**ZNF644 Zinc finger protein 644, Homo sapiens**

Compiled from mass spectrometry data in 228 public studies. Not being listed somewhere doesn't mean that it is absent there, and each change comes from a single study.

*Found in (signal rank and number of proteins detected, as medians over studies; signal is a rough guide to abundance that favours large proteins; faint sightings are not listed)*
- D283 Med cells	rank 830 of 9600 (1 study)
- QBI-293 cells	rank 1500 of 7000 (1 study)
- RC-K8 cells	rank 1700 of 7800 (1 study)
- iPSC-derived midbrain progenitor cells	rank 1600 of 6700 (1 study)
- NALM-6 cells	rank 1900 of 8100 (1 study)
- OV231 cells	rank 1800 of 7200 (1 study)
- cancer cell lines	rank 1900 of 7300 (1 study)
- KBM-7 cells	rank 2200 of 7500 (1 study)
- THP-1 macrophages (Homo sapiens with Vaccinia virus)	rank 2200 of 7200 (1 study)
- UM-UC-3 cells	rank 1900 of 5200 (1 study)
- HEL cells	rank 2000 of 5500 (1 study)
- OCI-Ly1 cells	rank 2700 of 7900 (1 study)
- 1321N1 cells	rank 3200 of 11000 (1 study)
- LM2 cells	rank 2600 of 7100 (1 study)
- MDA-MB-231-LM2 cells	rank 2300 of 5600 (1 study)
- iPSC-derived neuronal cells	rank 3000 of 7600 (1 study)
- PEO1 cells	rank 2700 of 6300 (1 study)
- MDA-MB-468 cells	rank 3100 of 8200 (2 studies, 2600 to 3700)
- KYSE-270 cells	rank 3200 of 8300 (1 study)
- fibroblasts (Homo sapiens with Murine respirovirus)	rank 3100 of 7300 (1 study)
- fibroblasts	rank 3100 of 7300 (1 study)
- JJN-3 cells	rank 3300 of 8400 (1 study)
- lymphoma cell lines	rank 3600 of 9100 (1 study)
- cultured breast cell line	rank 3100 of 6900 (1 study)
- embryoid bodies	rank 3200 of 7200 (1 study)
- SEM cells	rank 3400 of 8100 (1 study)
- Flp-In T-REx 293 cells	rank 3500 of 8300 (1 study)
- embryonic stem cells	rank 3500 of 8000 (4 studies, 3100 to 4100)
- T-ALL cells	rank 3400 of 7500 (1 study)
- OV81.2 cells	rank 3400 of 7200 (1 study)
- SK-MEL-239 cells	rank 2700 of 4700 (1 study)
- HEK293T cells (Homo sapiens with Severe acute respiratory syndrome coronavirus 2)	rank 3000 of 5200 (1 study)
- 293T cells	rank 3700 of 7600 (1 study)
- HT-29 cells	rank 3700 of 7500 (3 studies, 3200 to 6200)
- TIG-3 cells	rank 3500 of 6700 (1 study)
- neural progenitor cells	rank 3700 of 7500 (2 studies, 2900 to 4500)
- BeWo b30 cells	rank 2700 of 4000 (1 study)
- THP-1 cells	rank 3300 of 6000 (6 studies, 790 to 4300)
- Huh7 cells (Homo sapiens with MERS coronavirus)	rank 3500 of 6900 (1 study)
- LM3 cells	rank 3100 of 5300 (1 study)
- 293T cells (Homo sapiens with Severe acute respiratory syndrome coronavirus 2)	rank 3700 of 7600 (1 study)
- K562 cells	rank 3900 of 8100 (3 studies, 1600 to 4400)
- ovarian clear cell carcinoma cells	rank 3400 of 6100 (1 study)
- iPSC-derived neural cells	rank 3900 of 8300 (1 study)
- LS180 cells	rank 4500 of 11000 (1 study)
- HEK293T cells	rank 3700 of 7200 (16 studies, middle half 3400 to 4700)
- Huh7 cells (Homo sapiens with Severe acute respiratory syndrome coronavirus 2)	rank 3800 of 7600 (1 study)
- HEK293 cells	rank 3800 of 7800 (14 studies, middle half 3300 to 4400)
- urothelial cells	rank 3800 of 7500 (1 study)
- CD34+ hematopoietic stem/progenitor cells	rank 3700 of 7000 (1 study)
- urothelial cells (Homo sapiens with BK polyomavirus)	rank 3800 of 7500 (1 study)
- SK-N-BE(2) cells	rank 3400 of 6000 (1 study)
- CD4+ T cells	rank 3900 of 7700 (1 study)
- OVCAR-3 cells	rank 4200 of 8700 (2 studies, 2300 to 6100)
- renal proximal tubular epithelial cells	rank 3900 of 7500 (1 study)
- renal proximal tubular epithelial cells (Homo sapiens with BK polyomavirus)	rank 4000 of 7500 (1 study)
- GP2d cells	rank 3800 of 6700 (1 study)
- SK-BR-3 cells	rank 3500 of 5700 (2 studies, 3000 to 4000)
- SK-MEL-28 cells	rank 4800 of 11000 (1 study)
- T-REx-293 cells	rank 4400 of 8900 (1 study)
- HaCaT cells	rank 3900 of 7100 (2 studies, 3300 to 4500)
- SH-SY5Y cells	rank 4400 of 9000 (6 studies, 3600 to 5700)
- T47D cells	rank 3500 of 5600 (1 study)
- Huh7 cells	rank 4100 of 7600 (5 studies, 3700 to 5000)
- HFFF-TERT fibroblasts (Homo sapiens with human cytomegalovirus)	rank 4100 of 7300 (1 study)
- HL-60 cells	rank 3700 of 5900 (1 study)
- MIA PaCa-2 cells	rank 4200 of 7800 (2 studies, 2900 to 5600)
- TEX cells	rank 4000 of 6800 (1 study)
- iPSC-derived cardiomyocytes	rank 5100 of 11000 (1 study)
- induced pluripotent stem cells	rank 4300 of 7900 (8 studies, middle half 3300 to 5000)
- BT-549 cells	rank 4300 of 7500 (1 study)
- MAST109 cells	rank 4600 of 8700 (1 study)
- iPSC-derived macrophages	rank 4700 of 9100 (1 study)
- HFFF-TERT fibroblasts (Homo sapiens with Human betaherpesvirus 5)	rank 3900 of 6200 (1 study)
- MDA-MB-231 cells	rank 4400 of 7700 (5 studies, 2400 to 6100)
- iPSC-derived microglia	rank 4100 of 6500 (1 study)
- NCI-H929 cells	rank 4700 of 8500 (1 study)
- mesenchymal stem cells	rank 4100 of 6300 (1 study)
- HepG2 cells	rank 4700 of 8200 (3 studies, 3500 to 5700)
- NCI-H1568 cells	rank 4400 of 7200 (1 study)
- HAP1 cells	rank 4400 of 7100 (5 studies, 2900 to 5800)
- foreskin fibroblasts	rank 5000 of 9000 (1 study)
- HCT116 cells	rank 4500 of 7300 (8 studies, middle half 4000 to 4700)
- MEL202 R625G-DEG cells	rank 4800 of 7900 (1 study)
- HMC3 cells	rank 4800 of 8100 (2 studies, 4400 to 5300)
- lentoid bodies	rank 5000 of 8700 (1 study)
- SUM159PT cells	rank 4300 of 6400 (3 studies, 3100 to 4900)
- A549 cells (Homo sapiens with Influenza A virus)	rank 5000 of 8600 (1 study)
- BT-474 cells	rank 4700 of 7700 (2 studies, 2800 to 6600)
- MM.1S cells	rank 4900 of 8300 (1 study)
- MCF7 cells	rank 4900 of 8300 (3 studies, 1500 to 5300)
- K029A cells	rank 4400 of 6600 (1 study)
- A375 cells	rank 5100 of 9000 (1 study)
- SW480 cells	rank 4800 of 7900 (3 studies, 3400 to 4900)
- Huh7 cells (Homo sapiens with SARS coronavirus)	rank 4400 of 6500 (1 study)
- N/TERT-1 keratinocytes	rank 4500 of 6900 (1 study)
- HT-1080 cells	rank 5100 of 8500 (2 studies, 4400 to 5700)
- NB1 cells	rank 5000 of 8300 (2 studies, 3700 to 6400)
- gastric cancer cell lines	rank 4800 of 7500 (1 study)
- U2OS cells	rank 5200 of 9000 (2 studies, 4100 to 6400)
- RKO cells	rank 4700 of 7300 (3 studies, 4100 to 4800)
- KCNR cells	rank 5200 of 8700 (1 study)
- SW620 cells	rank 5000 of 7900 (1 study)
- Mast97 cells	rank 5200 of 8700 (1 study)
- retinal pigment epithelium	rank 4700 of 7100 (1 study)
- PSN1 cells	rank 5300 of 8900 (1 study)
- Calu-3 cells	rank 4900 of 7400 (1 study)
- mesangial cells	rank 4700 of 6800 (1 study)
- induced neurons	rank 5000 of 7800 (2 studies, 3600 to 6500)
- MD55A3 cells	rank 5000 of 7700 (1 study)
- SU.86.86 cells	rank 5200 of 7900 (1 study)
- VCaP cells	rank 4900 of 7100 (1 study)
- Caco-2 cells (Homo sapiens with Severe acute respiratory syndrome coronavirus 2)	rank 5000 of 7400 (1 study)
- Merkel cell carcinoma xenograft tumor (Homo sapiens with Mus musculus)	rank 6100 of 11000 (1 study)
- ARPE-19 cells	rank 5400 of 8300 (1 study)
- BT-20 cells	rank 5300 of 8100 (1 study)
- Caco-2 cells	rank 5100 of 7400 (1 study)
- DLD-1 cells	rank 5700 of 9300 (2 studies, 5600 to 5900)
- cultured cancer cells	rank 5500 of 8300 (1 study)
- Jurkat cells	rank 5500 of 8400 (2 studies, 5000 to 6100)
- LP-1 cells	rank 5700 of 8100 (1 study)
- OPM-2 cells	rank 5700 of 8100 (1 study)
- NCI-H660 cells	rank 6200 of 9500 (1 study)

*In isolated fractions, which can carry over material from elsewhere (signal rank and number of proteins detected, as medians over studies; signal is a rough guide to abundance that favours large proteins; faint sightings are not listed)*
- MDA-MB-231 cells, mitochondria	rank 210 of 2100 (1 study)
- T47D cells, mitochondria	rank 220 of 2100 (1 study)
- RPE1 cells, chromatin	rank 440 of 4600 (1 study)
- MCF-12F cells, mitochondria	rank 340 of 2100 (1 study)
- Huh7 cells, nucleus	rank 610 of 4200 (1 study)
- H1299 cells, nuclear inclusions	rank 630 of 3300 (1 study)
- HEK293 cells, chromatin	rank 900 of 4500 (1 study)
- fibroblasts, nucleus	rank 1400 of 6600 (1 study)
- fibroblasts, nucleus (Homo sapiens with Murine respirovirus)	rank 1400 of 6600 (1 study)

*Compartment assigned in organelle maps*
- nucleus, including speckles	HCC827 cells, MCF7 cells, NCI-H322 cells
- chromatin	U2OS cells
- nucleus	HEK293 cells, iNeurons

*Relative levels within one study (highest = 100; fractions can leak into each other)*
- bone cancer cell lines 100, upper aerodigestive tract cancer cell lines 95, esophagus cancer cell lines 81, haematopoietic and lymphoid cancer cell lines 73, down to thyroid cancer cells 33
- SUM149PT cells 100, HCC38 cells 100, CAL-51 cells 88, BT-20 cells 74, down to MDA-MB-157 cells 41
- KYSE-270 cells 100, SU.86.86 cells 24, COR-L24 cells 9, TT cells 2
- fractions of neural stem cells: nucleus 100, whole 30, cytosol 10

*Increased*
- primary B cells isolated from human peripheral blood and cultured; EBV infection (2 days) vs uninfected: 1.3x (n=3)
- crude chromatin fraction of human HEK293 cells; heat shock vs control: 1.6x (n=3)
- crude chromatin fraction of human HEK293 cells; heat shock followed by recovery vs control: 1.5x (n=3)
- human HEK293T cells; chronic heat stress 39 °C for 1 day vs 37 °C, wild type: 1.5x (n=3)
- human HEK293T cells; cPDS vs untreated: 1.8x (n=5)
- human HFFF-TERT fibroblasts; MG132 (from 2 h after infection) vs no MG132, in vaccinia virus infection at 12 h: 1.6x (n=3)
- early-stage non-small cell lung cancer tumours; large cell neuroendocrine carcinoma vs adenocarcinoma: 1.5x (n=10)
- human MIA PaCa-2 pancreatic cancer cells; hydroxychloroquine vs water control: quantified only in HCQ (n=3)

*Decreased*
- human A375 melanoma cells; vemurafenib (24 h) vs untreated: quantified only in untreated (n=3)
- primary B cells isolated from human peripheral blood and cultured; EBV infection (28 days) vs uninfected: 1.4x (n=3)
- human Calu-3 cells; SARS-CoV-2 infection (24 h) vs mock: 1.3x (n=3)
- 10-week cortical organoids differentiated from human induced pluripotent stem cells vs human induced pluripotent stem cells (UCLiOO017-A-1 line); cortical organoids (IDMA medium) vs undifferentiated iPSCs: 11x (n=3)
- cultured human cells; covalent PIN1 inhibitor CL41 vs DMSO: 1.3x (n=2)
- patient-derived GNS166 glioma stem cells cultured as adherent neural stem cell cultures; 5 µM FRB44 vs untreated: 2x (n=4)
- patient-derived GNS166 glioma stem cells cultured as adherent neural stem cell cultures; 5 µM FRB56 vs untreated: 2x (n=4)
- human HCT116 cells with auxin-inducible degron-tagged UPF1; auxin-induced UPF1 depletion (24 h) vs DMSO: 1.5x (n=4)
- human HCT116 cells; indisulam (24 h) vs DMSO: 1.8x (n=6)
- human FreeStyle 293-F (HEK293) suspension cells; AAV5 triple transfection (72 h) vs mock transfection: 3.8x (n=3)
- human HEK293 cells; BI03058451 (1 µM, 24 h) vs DMSO: 1.4x (n=3)
- human HEK293T cells; NDUFAF1 knockout vs wild type: 2.6x (n=3)
- CD34-positive hematopoietic stem cells from mobilized peripheral blood of healthy donors, expanded in vitro; 14 days on 2D polystyrene vs day 0: 1.8x (n=4)
- CD34-positive hematopoietic stem cells from mobilized peripheral blood of healthy donors, expanded in vitro; 14 days on 3D PDMS scaffolds vs day 0: 3.5x (n=4)
- human HT29 colorectal cancer cells; PHD2 and GSTP1 double knockout vs control: 1.5x (n=3)
- NP-40-insoluble fraction of human IMR90 lung fibroblasts; replicative senescent vs proliferative: 1.5x (n=4)
- NP-40-insoluble fraction of human IMR90 lung fibroblasts; replicative senescent vs proliferative, both ATP-supplemented: 1.6x (n=4)
- proliferative early-passage human IMR90 lung fibroblasts; Inflachromene (5 days) vs untreated: 3x (n=3)
- proliferative early-passage human IMR90 lung fibroblasts; serum starvation (0.01% FBS, 1 day) vs complete medium: 1.7x (n=3)
- induced hepatocytes differentiated from human iPSCs in culture vs human induced pluripotent stem cells; induced hepatocytes vs iPSCs, both control: 1.6x (n=5)
- human hiPSC-derived Ngn2-induced neurons vs human hiPSCs; Ngn2-induced neurons (18 days) vs hiPSCs: 2.7x (n=2)
- H9 human embryonic stem cells differentiating into induced neurons by NGN2 induction; day 1 vs day 0 of neuronal differentiation: 1.7x (n=2)
- H9 human embryonic stem cells differentiating into induced neurons by NGN2 induction; day 2 vs day 0 of neuronal differentiation: 1.9x (n=2)
- H9 human embryonic stem cells differentiating into induced neurons by NGN2 induction; day 4 vs day 0 of neuronal differentiation: 2x (n=2)
- H9 human embryonic stem cells differentiating into induced neurons by NGN2 induction; day 6 vs day 0 of neuronal differentiation: 2.2x (n=2); this study has 3 more such comparisons
- human iPSC-derived cells carrying doxycycline-inducible NGN2, cultured feeder-free; day 7 of neuronal induction vs undifferentiated iPSCs: 2.2x (n=3)
- human iPSC-derived cells carrying doxycycline-inducible NGN2, cultured feeder-free; day 14 of neuronal induction vs undifferentiated iPSCs: 1.9x (n=3)
- human iPSC-derived cardiomyocytes; day 60 vs day 5 of maturation, cTnC D65A mutant: quantified only in D65A day 5 (n=3)
- human iPSC-derived endothelial cells vs human induced pluripotent stem cells; iPSC-derived endothelial cells (day 21) vs undifferentiated iPSCs: 5.3x (n=3)
- human induced pluripotent stem cells differentiated into keratinocytes in culture; day 17 of differentiation vs day 0: 2.2x (n=5)
- human K029A melanoma cells; chronic BRAF-inhibitor resistant vs parental, both DMSO-treated: 1.4x (n=3)
- human LNCaP cells; compound T (48 h) vs DMSO: 1.9x (n=3)
- human MDA-MB-231 breast cancer cells; palbociclib (7 days) vs DMSO, in serum-containing medium: 2.3x (n=2)
- human MDA-MB-231 breast cancer cells; palbociclib (7 days) vs DMSO, serum-free medium for the last 24 h: 1.9x (n=3)
- human MDA-MB-231 triple-negative breast cancer cells; radioresistant vs parental (radiosensitive): 3.7x (n=3)
- human MM1.S multiple myeloma cells; dexamethasone plus spironolactone 10 µM vs solvent control: 1.9x (n=4)
- human OMM2.5 uveal melanoma cells expressing Cas9 with a doxycycline-inducible CDS2 sgRNA; doxycycline-induced CDS2 knockout vs DMSO vehicle: 1.3x (n=3)
- human PANC-1 pancreatic cancer cells; RMC-7977 (168 h) vs DMSO: 1.6x (n=3)
- human pancreatic ductal adenocarcinoma cells; JWJ-01-306 (3 days) vs DMSO: 1.7x (n=3)
- human pancreatic ductal adenocarcinoma cells; sotorasib plus JWJ-01-306 vs sotorasib alone (3 days): 1.9x (n=3)
- human pancreatic ductal adenocarcinoma cells; JWJ-01-306 (5 days) vs DMSO: 1.9x (n=3)
- human PaTu-8902 pancreatic cancer cells; 5 uM brequinar (7 days) vs DMSO: 1.4x (n=3)
- human PaTu-8988T pancreatic cancer cells; 5 uM brequinar (24 h) vs DMSO: 1.3x (n=3)
- human PC3 cells; compound T (48 h) vs DMSO: 1.8x (n=3)
- human ReNcell neural stem cells differentiated into neurons; day 3 vs day 0 of neuronal induction, 2D culture: 1.5x (n=2)
- human ReNcell neural stem cells differentiated into neurons; day 8 vs day 0 of neuronal induction, 2D culture: 2x (n=2)
- human ReNcell neural stem cells differentiated into neurons; day 18 vs day 0 of neuronal induction, 2D culture: 2.1x (n=2)
- human ReNcell neural stem cells differentiated into neurons; day 3 vs day 0 of neuronal induction, 3D culture: 1.3x (n=2); this study has 2 more such comparisons
- human SH-SY5Y neuroblastoma cells; differentiation for 10 days vs undifferentiated, wild type: 2.2x (n=3)
- human SW1222 colorectal cancer cells; hypoxia vs normoxia, both at pH 6.4: 2.3x (n=3)
- intact dorsal forebrain-enriched telencephalic organoids grown from human H9 embryonic stem cells; day 60 vs day 40: 1.4x (n=3)
- human WI-38 fibroblast cells; aging vs control: 3.1x

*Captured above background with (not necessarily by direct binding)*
- anti-HA pull-downs from human A549 cells expressing HA-tagged viral proteins; HA-SARS-CoV NSP6 pull-down vs control pull-down: quantified only in SARS NSP6 (n=4)
- anti-EZH2 pull-downs from human DIPG007 diffuse midline glioma cells vs anti-IgG control pull-downs from human DIPG007 diffuse midline glioma cells; EZH2 pull-down vs IgG control: quantified only in EZH2 IP (n=3)
- anti-RING1B pull-downs from human fibroblasts vs anti-IgG pull-downs from human fibroblasts; RING1B pull-down vs IgG control, cycling cells: quantified only in Cycling RING1B (n=3)
- anti-RING1B pull-downs from human fibroblasts vs anti-IgG pull-downs from human fibroblasts; RING1B pull-down vs IgG control, quiescent cells: quantified only in Quiescent RING1B (n=3)
- nascent DNA iPOND pull-downs from human HCT116 cells; EdU-biotin nascent DNA pull-down vs no biotin-azide control: quantified only in untreated (n=3)
- streptavidin pull-downs from human HEK293 cells; tLT330-BirA*Flag pull-down vs BirA*Flag alone: 3.6x (n=3)
- streptavidin pull-downs of biotinylated proteins from human HEK293T cells; N-terminal BirA-PAX3-FOXO1 proximity labelling vs BirA alone: 3.4x (n=4)
- streptavidin pull-downs of biotinylated proteins from human HEK293T cells; C-terminal BirA-PAX3-FOXO1 proximity labelling vs BirA alone: 5x (n=4)
- anti-GFP chromatin pull-downs from human HEK293T cells with doxycycline-induced GFP-tagged protein; ZBTB7A-GFP pull-down vs GFP alone: quantified only in ZBTB7A-GFP (n=2)
- streptavidin pull-downs of biotinylated proteins from human HEK293T cells expressing miniTurbo fusions; ZNF746 miniTurbo pull-down (DMSO) vs NLS-miniTurbo control: quantified only in ZNF746 DMSO (n=3)
- streptavidin pull-downs from paraformaldehyde-fixed human HEK293T cells expressing lamin A, labelled in trans with scFv-APEX2; SunTag-lamin A vs untagged lamin A: 2.4x (n=3)
- immunoprecipitates from human induced pluripotent stem cells; anti-G9a pull-down vs control IgG pull-down: quantified only in G9a IP (n=3, technical repeats)
- streptavidin pull-downs after antibody-targeted ProtA-Turbo biotinylation in human MCF7 cells; H3K9me3-targeted ProtA-Turbo vs IgG-targeted control: quantified only in H3K9me3 targeted (n=3)
- His6-tagged bait pull-downs on m-IMAC columns from human MCF-7 cell lysate; His6-Max pull-down vs His6-GFP control pull-down: 2.9x (n=3, technical repeats)
- anti-EVI1 immunoprecipitates from nuclear lysates of human MUTZ3 cells vs IgG control immunoprecipitates from nuclear lysates of human MUTZ3 cells; EVI1 IP vs IgG IP, in 4x PLASS control cells: quantified only in EVI1 IP PLASS (n=3)
- neutravidin pull-downs of biotinylated proteins from human NB4 cells expressing BirA ligase; C/EBPα p42-BirA vs BirA alone: 5.6x (n=8)
- neutravidin pull-downs of biotinylated proteins from human NB4 cells expressing BirA ligase; C/EBPα p30-BirA vs BirA alone: 10x (n=4)
- human NCI-H69 small cell lung cancer cells; EZH2 ProtA-TurboID vs IgG control, after DMSO: 5x (n=3)
- streptavidin pull-downs of biotinylated proteins from human RKO cells expressing TurboID-TRIM52 vs streptavidin pull-downs of biotinylated proteins from human RKO cells expressing TurboID-EGFP; TurboID-TRIM52 pull-down vs TurboID-EGFP pull-down, both untreated: 2x (n=3)
- immunoprecipitates from human U2OS cells; anti-SUMO2/3 IP vs control IgG IP, in wild-type cells: quantified only in WT SUMO2/3 IP (n=3)
- streptavidin pull-downs from human U2OS Flp-In T-REx cells expressing TurboID fusions, induced with tetracycline for 24 h; TurboID-Δ133p53β pull-down vs TurboID alone: 2.1x (n=3)
- streptavidin pull-downs after antibody-targeted ProtA-Turbo biotinylation in human U937 cells; H3K9me3-targeted ProtA-Turbo vs IgG-targeted control: 42x (n=3)
- RIME chromatin pull-downs from human VCaP cells; SUMO2/3 pull-down vs IgG control pull-down, vehicle-treated: quantified only in SUMO DMSO vehicle (n=3)

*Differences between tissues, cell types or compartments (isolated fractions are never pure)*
- Homo sapiens CD4+ T cells; nucleus vs cytosol, resting cells: 4x higher (n=3)
- Homo sapiens; fibroblasts vs iPSCs: 2.1x lower (n=3)
- Homo sapiens; foreskin fibroblasts vs H9 embryonic stem cells: 1.4x lower (n=3)
- Homo sapiens; foreskin fibroblasts vs HS980 embryonic stem cells: 1.5x lower (n=3)
- Homo sapiens foreskin fibroblasts; nuclear vs cytoplasmic fraction, mock-infected: quantified only in Nucleus mock (n=3)
- Homo sapiens HEK293F cells; nuclear fraction vs cytoplasmic fraction: quantified only in nucleus input (n=4)
- human neural stem cells; nucleus vs whole cell input: 3.4x higher (n=4)
- human neural stem cells; nucleus vs cytosol: 9.6x higher (n=4)
- Homo sapiens; RKO cells vs iPSCs: 1.5x lower (n=3)

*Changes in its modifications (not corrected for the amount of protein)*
- K192 acetylation (Q9H582): human HAP1 cells; HDAC2 knockout with catalytically inactive HDAC2 vs wild type: 1.8x higher (n=3)
- K192 acetylation (Q9H582): human HAP1 cells; HDAC3 knockout with catalytically inactive HDAC3 vs wild type: 1.4x higher (n=3)
- S1000 phosphorylation (Q9H582): human MIA PaCa-2 pancreatic cancer cells; MRTX1257 (24 h) vs DMSO: 1.4x lower (n=4)
- S1000 phosphorylation (Q9H582): human OVCAR5 ovarian cancer cells; cisplatin for 24 h vs untreated, V5 control cells: 2.6x lower (n=4)
- S1000 phosphorylation (Q9H582): human OVCAR5 ovarian cancer cells; cisplatin for 24 h vs untreated, V5-CT45 cells: 2.8x lower (n=4)
- S1000 phosphorylation (Q9H582): human pancreatic ductal adenocarcinoma cells; copanlisib plus subasumstat (24 h) vs vehicle control (24 h): 1.7x lower (n=3)
- S1189 phosphorylation (Q9H582): human BL-2 Burkitt lymphoma cells; 30 min anti-IgM stimulation vs unstimulated, both with DMSO solvent: 1.6x lower (n=2)
- S1189 phosphorylation (Q9H582): human NCI-H358 lung cancer cells; MRTX1257 (24 h) vs DMSO: 2.4x lower (n=4)
- S1189 phosphorylation (Q9H582): human MIA PaCa-2 pancreatic cancer cells; MRTX1257 (24 h) vs DMSO: 2.4x lower (n=4)
- S1189 phosphorylation (Q9H582): human pancreatic ductal adenocarcinoma cells; copanlisib (24 h) vs vehicle control (24 h): 2.5x lower (n=3)
- S1189 phosphorylation (Q9H582): human pancreatic ductal adenocarcinoma cells; copanlisib plus subasumstat (24 h) vs vehicle control (24 h): 2.4x lower (n=3)
- S1189 phosphorylation (Q9H582): human RPE1 epithelial cells; DYRK1B-SFB overexpression (doxycycline, 36 h) vs DYRK1B control line: 1.7x higher (n=2)
- S1312 phosphorylation (Q9H582): human PANC-1 pancreatic carcinoma cells; vvDD-IL2 vaccinia virus infection vs mock: 1.8x higher (n=4)
- S1312 phosphorylation (Q9H582): human retinal pigment epithelial cells; okadaic acid vs untreated: 2.2x higher (n=3)
- S190 phosphorylation (Q9H582): human pluripotent stem cells differentiating into cerebral organoids; 8 days vs 0 min of differentiation: 1.6x lower (n=4)
- S572 phosphorylation (A0A087WZL9): human RPE-1 retinal pigment epithelial cells; DYRK1A(WT)-SFB overexpression vs parental: 1.3x higher (n=4)
- S572 phosphorylation (A0A087WZL9): human RPE-1 retinal pigment epithelial cells; kinase-dead DYRK1A(K188R)-SFB vs wild-type DYRK1A-SFB overexpression: 1.6x lower (n=4)
- S575 phosphorylation (Q9H582): human OVCAR-8 ovarian cancer cells; brigatinib (2.5 µM, 24 h) vs untreated: 2.2x lower (n=3)
- S637 phosphorylation (Q9H582): human BL-2 Burkitt lymphoma cells; 30 min anti-IgM stimulation vs unstimulated, both with DMSO solvent: 1.3x lower (n=2)
- T1020 phosphorylation (Q9H582): human BL-2 Burkitt lymphoma cells; 30 min anti-IgM stimulation vs unstimulated, both with DMSO solvent: 2.3x lower (n=2)
- T1020 phosphorylation (Q9H582): human NCI-H358 lung cancer cells; MRTX1257 (24 h) vs DMSO: 2x lower (n=4)
- T1020 phosphorylation (Q9H582): human MIA PaCa-2 pancreatic cancer cells; MRTX1257 (24 h) vs DMSO: 2.3x lower (n=4)
- T165 phosphorylation (Q9H582): human BL-2 Burkitt lymphoma cells; 30 min anti-IgM stimulation vs unstimulated, both with DMSO solvent: 2.6x lower (n=2)
- T165 phosphorylation (Q9H582): human HaCaT cells; 10% serum (10 min) vs untreated: 29x lower (n=4)
- T165 phosphorylation (Q9H582): human HCT116 cells; Salmonella infection (30 min) vs uninfected: 2.3x lower (n=3)
- T165 phosphorylation (Q9H582): human HCT116 cells; Salmonella infection (2 h) vs uninfected: 2.2x lower (n=3)
- T165 phosphorylation (Q9H582): human PANC-1 pancreatic carcinoma cells; vvDD-IL2 vaccinia virus infection vs mock: 2.3x lower (n=4)
- T165 phosphorylation (Q9H582): human pancreatic ductal adenocarcinoma cells; copanlisib (24 h) vs vehicle control (24 h): 2.6x lower (n=3)
- T165 phosphorylation (Q9H582): human pancreatic ductal adenocarcinoma cells; copanlisib plus subasumstat (24 h) vs vehicle control (24 h): 2.5x lower (n=3)